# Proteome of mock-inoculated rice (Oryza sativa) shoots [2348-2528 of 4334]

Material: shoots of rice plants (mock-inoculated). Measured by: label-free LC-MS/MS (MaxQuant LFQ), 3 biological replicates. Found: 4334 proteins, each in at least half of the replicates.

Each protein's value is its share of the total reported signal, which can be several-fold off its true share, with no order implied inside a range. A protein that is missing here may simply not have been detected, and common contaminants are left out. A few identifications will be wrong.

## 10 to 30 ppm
  4CLL4 (4-coumarate--CoA ligase-like 4)
  ACO1 (1-aminocyclopropane-1-carboxylate oxidase 1)
  ADF7 (Actin-depolymerizing factor 7)
  ALDH1a (Aldehyde dehydrogenase 1)
  APX3 (Probable L-ascorbate peroxidase 3, peroxisomal)
  BGLU4 (Beta-glucosidase 4)
  CIN2 (Beta-fructofuranosidase, insoluble isoenzyme 2)
  CPK28 (Calcium-dependent protein kinase 28)
  CUL1 (Cullin-1)
  CUTA1 (Protein CutA 1, chloroplastic)
  EXPA2 (Expansin-A2)
  FPPS1 (Farnesyl diphosphate synthase)
  FTSH8 (ATP-dependent zinc metalloprotease FTSH 8, mitochondrial)
  GLO4 (Peroxisomal (S)-2-hydroxy-acid oxidase GLO4)
  LOC_Os03g01920 (Expressed protein)
  LOC_Os03g06980 (Expressed protein)
  LOC_Os03g07100 (Os03g0167000 protein)
  LOC_Os03g07150 (Serine/threonine-protein phosphatase)
  LOC_Os03g11050 (ADP-glucose pyrophosphorylase)
  LOC_Os03g11060 (MFP1 attachment factor 1)
  LOC_Os03g12560 (Expressed protein)
  LOC_Os03g14590 (39 kDa EF-Hand containing protein, putative, expressed)
  LOC_Os03g18420 (CHCH domain containing protein, expressed)
  LOC_Os03g25970 (KH domain-containing protein, putative, expressed)
  LOC_Os03g27190 (ICE-like protease p20 domain containing protein, expressed)
  LOC_Os03g44900 (Not1 N-terminal domain, CCR4-Not complex component family protein, expressed)
  LOC_Os03g58130 (Os03g0795500 protein)
  LOC_Os03g59360 (Os03g0808300 protein)
  LOC_Os03g62790 (Os03g0845000 protein)
  LOC_Os03g63590 (Cleavage and polyadenylation specificity factor, 73 kDa subunit, putative, expressed)
  LOC_Os03g64110 (Os03g0858400 protein)
  LOC_Os10g18820 (Dirigent protein)
  LOC_Os10g27340 (procollagen-proline 4-dioxygenase)
  LOC_Os10g28320 (Auxin-induced protein PCNT115, putative, expressed)
  LOC_Os11g01300 (Os11g0104050 protein)
  LOC_Os11g02440 (Chalcone-flavonone isomerase family protein)
  LOC_Os11g03470 (Homoserine dehydrogenase)
  LOC_Os11g30410 (Ubiquitin-like 1-activating enzyme E1A)
  LOC_Os11g35400 (Long-chain-fatty-acid--CoA ligase)
  LOC_Os11g41900 (1-acylglycerol-3-phosphate O-acyltransferase)
  LOC_Os11g43890 (Expressed protein)
  LOC_Os12g04150 (Cell death associated protein, putative, expressed)
  LOC_Os12g12170 (Cytochrome b5-like Heme/Steroid binding domain containing protein, expressed)
  LOC_Os12g29760 (Os12g0482700 protein)
  LOC_Os12g44230 (HIPL1 protein, putative, expressed)
  MCCA (Methylcrotonoyl-CoA carboxylase subunit alpha, mitochondrial)
  ndhJ (NAD(P)H-quinone oxidoreductase subunit J, chloroplastic)
  OJ1111_A10.15 (Os05g0186000 protein)
  OJA1212_C06.19 (Os02g0104800 protein)
  Os01g0106200 (Protein RER1)
  Os01g0133400 (Os01g0133400 protein)
  Os01g0159400 (Os01g0159400 protein)
  Os01g0168100 (Os01g0168100 protein)
  Os01g0276700 (Pyruvate kinase)
  Os01g0314300 (Os01g0314300 protein)
  Os01g0367900 (Probable chromatin-remodeling complex ATPase chain)
  Os01g0511100 (Os01g0511100 protein)
  Os01g0585300 (Os01g0585300 protein)
  Os01g0588000 (Os01g0588000 protein)
  Os01g0610500 (Protein YIP)
  Os01g0612900 (Os01g0612900 protein)
  Os01g0707300 (Os01g0707300 protein)
  Os01g0754200 (1,3-beta-glucan synthase)
  Os01g0763300 (Os01g0763300 protein)
  Os01g0830000 (Os01g0830000 protein)
  Os01g0856800 (Os01g0856800 protein)
  Os01g0960400 (non-specific serine/threonine protein kinase)
  Os01g0971400 (Os01g0971400 protein)
  Os02g0100700 (Os02g0100700 protein)
  Os02g0107000 (Os02g0107000 protein)
  Os02g0120900 (Os02g0120900 protein)
  Os02g0158400 (Os02g0158400 protein)
  Os02g0179100 (5'-deoxynucleotidase)
  Os02g0181800 (Os02g0181800 protein)
  Os02g0190600 (lycopene beta-cyclase)
  Os02g0276400 (Os02g0276400 protein)
  Os02g0437800 (Os02g0437800 protein)
  Os02g0611400 (Os02g0611400 protein)
  Os02g0709800 (TBC1 domain family member 15)
  Os02g0717300 (Os02g0717300 protein)
  Os02g0717500 (Os02g0717500 protein)
  Os02g0756800 (Os02g0756800 protein)
  Os02g0778400 (UMP-CMP kinase 4)
  Os02g0787300 (mitogen-activated protein kinase kinase)
  Os02g0793100 (Os02g0793100 protein)
  Os02g0812400 (Translation initiation factor eIF2B subunit epsilon)
  Os02g0815000 (Os02g0815000 protein)
  Os02g0818000 (Os02g0818000 protein)
  Os02g0820000 (Serine/threonine-protein phosphatase)
  Os03g0145800 (Os03g0145800 protein)
  Os03g0210600 (Os03g0210600 protein)
  Os03g0232800 (Lecithin-cholesterol acyltransferase-like 1)
  Os03g0310500 (Os03g0310500 protein)
  Os03g0737900 (Os03g0737900 protein)
  Os03g0807500 (Os03g0807500 protein)
  Os03g0839100 (Os03g0839100 protein)
  Os03g0856200 (Coatomer subunit zeta)
  Os04g0118900 (Os04g0118900 protein)
  Os04g0181100 (Os04g0181100 protein)
  Os04g0376300 (3-oxoacyl-[acyl-carrier-protein] reductase)
  Os04g0396800 (Carboxypeptidase)
  Os04g0423400 (Os04g0423400 protein)
  Os04g0459900 (Os04g0459900 protein)
  Os04g0472300 (glycerophosphodiester phosphodiesterase)
  Os04g0530600 (Thioredoxin M2, chloroplastic)
  Os04g0574200 (Os04g0574200 protein)
  Os04g0591000 (Os04g0591000 protein)
  Os04g0607000 (Os04g0607000 protein)
  Os04g0613700 (UDP-N-acetylglucosamine diphosphorylase)
  Os04g0635800 (Os04g0635800 protein)
  Os04g0683800 (Os04g0683800 protein)
  Os05g0103100 (Os05g0103100 protein)
  Os05g0306000 (Os05g0306000 protein)
  Os05g0313500 (Os05g0313500 protein)
  Os05g0344200 (Os05g0344200 protein)
  Os05g0355400 (Os05g0355400 protein)
  Os05g0361200 (Ferrochelatase-2, chloroplastic)
  Os05g0402800 (Os05g0402800 protein)
  Os05g0429500 (Carboxymethylenebutenolidase homolog)
  Os05g0474400 (PRA1 family protein)
  Os05g0475400 (alanine--glyoxylate transaminase)
  Os05g0490800 (Proteasome subunit alpha type)
  Os05g0557200 (Os05g0557200 protein)
  Os05g0589000 (Os05g0589000 protein)
  Os05g0592000 (Os05g0592000 protein)
  Os06g0115500 (60S ribosomal protein L13)
  Os06g0139900 (Proteasome subunit beta)
  Os06g0141166 (NAD(+) diphosphatase)
  Os06g0175500 (Os06g0175500 protein)
  Os06g0567200 (L-ascorbate oxidase)
  Os06g0652400 (Probable GDP-L-fucose synthase 1)
  Os06g0665900 (Thioredoxin O, mitochondrial)
  Os06g0681600 (Peroxidase)
  Os06g0711800 (Os06g0711800 protein)
  Os07g0122400 (Os07g0122400 protein)
  Os07g0191000 (histidinol-phosphatase)
  Os07g0252000 (Probable cytosolic iron-sulfur protein assembly protein CIAO1 homolog)
  Os07g0450000 (Os07g0450000 protein)
  Os07g0555200 (Eukaryotic translation initiation factor 4G)
  Os07g0587400 (Os07g0587400 protein)
  Os07g0632800 (non-specific serine/threonine protein kinase)
  Os07g0634200 (Os07g0634200 protein)
  Os07g0687100 (Os07g0687100 protein)
  Os08g0141300 (Os08g0141300 protein)
  Os08g0155100 (Os08g0155100 protein)
  Os08g0178700 (Diacylglycerol kinase)
  Os08g0299200 (Os08g0299200 protein)
  Os08g0338700 (GrpE protein homolog)
  Os08g0378900 (Thioredoxin-like protein CITRX, chloroplastic)
  Os08g0524000 (Signal recognition particle receptor subunit beta)
  Os08g0537800 (ubiquitinyl hydrolase 1)
  Os08g0556900 (Os08g0556900 protein)
  Os09g0249900 (Ferredoxin-thioredoxin reductase catalytic chain, chloroplastic)
  Os09g0408600 (Dihydrolipoamide acetyltransferase component of pyruvate dehydrogenase complex)
  Os09g0467100 (Phosphoribosylaminoimidazole-succinocarboxamide synthase, chloroplastic)
  Os09g0498500 (Os09g0498500 protein)
  Os09g0533100 (Pantothenate kinase 2)
  Os09g0543100 (Phospholipase D)
  Os09g0553900 (Os09g0553900 protein)
  Os09g0556000 (Signal peptidase complex subunit 3)
  Os09g0556200 (Os09g0556200 protein)
  Os10g0573800 (Os10g0573800 protein)
  Os10g0575200 (Os10g0575200 protein)
  Os11g0256050 (Os11g0256050 protein)
  Os12g0174700 (Dirigent protein)
  Os12g0520200 (Phenylalanine ammonia-lyase)
  OsAHL2 (AT-hook motif nuclear-localized protein)
  P58B/P58A (DnaJ protein P58IPK homolog B)
  PAP3 (Probable plastid-lipid-associated protein 3, chloroplastic)
  PLP2 (Patatin-like protein 2)
  PRMT10 (Protein arginine N-methyltransferase PRMT10)
  prx39 (Peroxidase)
  prx86 (Peroxidase)
  RGG2 (Guanine nucleotide-binding protein subunit gamma 2)
  RPL5A (Large ribosomal subunit protein uL18z)
  SSIII-1 (starch synthase)
  SSRP1-A (FACT complex subunit SSRP1-A)
  TIF3K1 (Eukaryotic translation initiation factor 3 subunit K)
  U2AF65A (Splicing factor U2af large subunit A)
  URH1 (Probable uridine nucleosidase 1)
  WDL1 (GDSL esterase/lipase WDL1)